## SYS1 (Protein SYS1 homolog), Homo sapiens

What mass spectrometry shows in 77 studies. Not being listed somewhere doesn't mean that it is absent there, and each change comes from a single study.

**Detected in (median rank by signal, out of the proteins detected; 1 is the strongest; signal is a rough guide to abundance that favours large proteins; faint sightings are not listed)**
jejunal enterocytes  #1300 of 6200 (1 study)
jejunal mucosa  #1800 of 6400 (1 study)
jejunal enteroids  #1900 of 6700 (1 study)
A431 cells  #2200 of 6200 (2 studies, 2100 to 2300)
AGS cells  #2100 of 5300 (3 studies, 1900 to 3500)
iPSC-derived macrophages  #3300 of 9100 (1 study)
prostate cancer organoids  #3200 of 7100 (1 study)
PANC-1 cells  #3400 of 7600 (2 studies, 2600 to 4100)
SW1463 cells  #3600 of 8600 (1 study)
CD4+ T cells  #3500 of 7700 (1 study)
CD8+ CAR-T cells  #3200 of 6400 (1 study)
monocyte-derived macrophages  #3300 of 6300 (2 studies, 2700 to 3800)
lymphoma cell lines  #3900 of 9100 (1 study)
HepG2 cells  #3900 of 8200 (7 studies, 2200 to 5600)
PC-3 cells  #3700 of 6600 (2 studies, 3100 to 4200)
MIA PaCa-2 cells  #4300 of 8600 (1 study)
hepatocytes  #3300 of 5100 (1 study)
MCF10A cells  #3700 of 6300 (1 study)
hepatic stellate cells  #3700 of 6400 (1 study)
SW480 cells  #4000 of 7500 (2 studies, 2900 to 5200)
brain endothelial cells  #4300 of 8500 (1 study)
blood outgrowth endothelial cells  #4400 of 8300 (1 study)
aortic endothelial cells  #4500 of 8600 (1 study)
cardiac endothelial cells  #4400 of 8400 (1 study)
HEK293 cells  #4100 of 7200 (4 studies, 2200 to 4900)
A375 cells  #4100 of 7000 (2 studies, 3900 to 4200)
N/TERT-1 keratinocytes  #4000 of 6900 (1 study)
liver endothelial cells  #4500 of 8400 (1 study)
HT-29 cells  #4800 of 9400 (2 studies, 4400 to 5200)
differentiated neural progenitor cells  #3900 of 5900 (1 study)
Huh7 cells  #4700 of 8200 (3 studies, 4400 to 6800)
MCF7 cells  #4600 of 8000 (5 studies, 3500 to 5900)
EBC-1 cells  #4400 of 7100 (1 study)
kidney endothelial cells  #4800 of 8500 (1 study)
K029A cells  #4100 of 6300 (1 study)
lung endothelial cells  #4800 of 8500 (1 study)
K562 cells  #4600 of 7700 (2 studies, 4400 to 4800)
HUVEC  #5000 of 8900 (2 studies, 4400 to 5500)
LM2 cells  #4600 of 7400 (1 study)
EA.hy926 cells  #4800 of 7900 (2 studies, 4000 to 5500)
U2OS cells  #4400 of 6700 (3 studies, 3500 to 6400)
A549 cells  #5000 of 8000 (5 studies, 3700 to 5600)
Jurkat cells  #4900 of 7800 (2 studies, 4400 to 5500)
gastric cancer cell lines  #4900 of 7500 (1 study)
placenta barrier model  #4700 of 7000 (1 study)
endothelial colony forming cells  #5100 of 8300 (1 study)
HCT116 cells  #4800 of 7000 (2 studies, 3900 to 5700)
SW1990 cells  #4800 of 7000 (1 study)
IMR-90 cells  #6200 of 8800 (1 study)

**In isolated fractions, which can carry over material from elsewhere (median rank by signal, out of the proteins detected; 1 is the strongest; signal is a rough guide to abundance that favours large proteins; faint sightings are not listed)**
A549 cells, late endosomes (Homo sapiens with Influenza A virus)  #1800 of 7200 (1 study)

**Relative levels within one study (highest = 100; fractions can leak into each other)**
HCC1419 cells 100, T47D cells 81, MCF7 cells 68, MDA-MB-157 cells 67, down to HCC1143 cells 50
HuH-1 cells 100, Huh-6 cells 97, PLC/PRF/5 cells 92, Huh7 cells 70, down to PH5CM-LTb1 cells 43
fractions of MDA-MB-231 cells: motile vesicles 100, small extracellular vesicles 71, blebbisomes 58, large extracellular vesicles 48

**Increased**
cultured human cells | FBL knockdown vs scrambled control, 96 h | 1.3-fold (n=3)
human induced pluripotent stem cells differentiated into keratinocytes in culture | day 17 of differentiation vs day 0 | 1.9-fold (n=5)
human Ff-I01 iPSCs differentiated into hepatocyte-like cells in 2D culture | day 13 of differentiation vs day 0 iPSCs | 2.3-fold (n=3)
human Ff-I01 iPSCs differentiated into hepatocyte-like cells in 2D culture | day 17 of differentiation vs day 0 iPSCs | 5.6-fold (n=2)
human Ff-I01 iPSCs differentiated into hepatocyte-like cells in 2D culture | day 21 of differentiation vs day 0 iPSCs | 5.3-fold (n=3)
human MCF7 breast cancer cells | long-term estrogen-deprived (LTED) vs parental, both serum-starved and unstimulated | 1.9-fold (n=3)
human MCF7 breast cancer cells | long-term estrogen deprivation vs parental regular medium | 1.9-fold (n=3)
human PANC-1 pancreatic cancer cells | RMC-7977 (168 h) vs DMSO | 2.2-fold (n=3)

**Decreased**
human 22Rv1 prostate cancer cells vs human RWPE-1 benign prostate epithelial cells | 22Rv1 prostate cancer cells vs benign RWPE-1 cells, both in MEM | 1.7-fold (n=3)
human HCC827 lung adenocarcinoma cells | gefitinib-resistant HCC827/GR vs parental HCC827 | 1.5-fold (n=3)
H9 human embryonic stem cells differentiating into induced neurons by NGN2 induction | day 4 vs day 0 of neuronal differentiation | 1.3-fold (n=2)
H9 human embryonic stem cells differentiating into induced neurons by NGN2 induction | day 6 vs day 0 of neuronal differentiation | 1.5-fold (n=2)
H9 human embryonic stem cells differentiating into induced neurons by NGN2 induction | day 8 vs day 0 of neuronal differentiation | 1.6-fold (n=2)
H9 human embryonic stem cells differentiating into induced neurons by NGN2 induction | day 10 vs day 0 of neuronal differentiation | 1.9-fold (n=2)
H9 human embryonic stem cells differentiating into induced neurons by NGN2 induction | day 12 vs day 0 of neuronal differentiation | 2-fold (n=2)
human iPSC-derived (KOLF2.1J) neurons differentiated for 21 days | HSV-1 (MOI 0.1, 5 days) vs mock infection | quantified only in mock 5 d (n=3)

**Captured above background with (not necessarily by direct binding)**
neutravidin pull-downs of clicked probe-labeled proteins from human epithelial cancer cells | x-alk-IAA probe with UV vs DMSO vehicle | quantified only in x-alk-IAA UV (n=4)
neutravidin pull-downs of clicked probe-labeled proteins from human epithelial cancer cells | x-alk-IAA probe with UV vs without UV | quantified only in x-alk-IAA UV (n=4)

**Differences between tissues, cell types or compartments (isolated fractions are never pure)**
Homo sapiens A549 cells | late vs early endosomes, infected without amphotericin B | 1.9-fold higher (n=3)
human neural stem cells | nucleus vs whole cell input | 1.9-fold lower (n=4)
Homo sapiens | PC3 vs 22RV1 cells, both vehicle controls in full medium | 2.5-fold lower (n=2)